Diacylglycerol kinase (Os08g0178700) in Oryza sativa

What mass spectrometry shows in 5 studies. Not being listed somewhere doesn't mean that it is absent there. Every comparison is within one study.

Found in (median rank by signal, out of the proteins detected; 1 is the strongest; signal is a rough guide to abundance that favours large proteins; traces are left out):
leaf; #2300 of 7500 (3 studies, 1500 to 4000)
seedling; #2300 of 4200 (1 study)
shoot (Oryza sativa with Rhizoctonia solani); #2300 of 4300 (1 study)
shoot; #2500 of 4300 (1 study)
seed; #3300 of 6000 (1 study)

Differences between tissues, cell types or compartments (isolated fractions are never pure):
seed vs leaf, in Oryza sativa: 3.3x lower (n=3)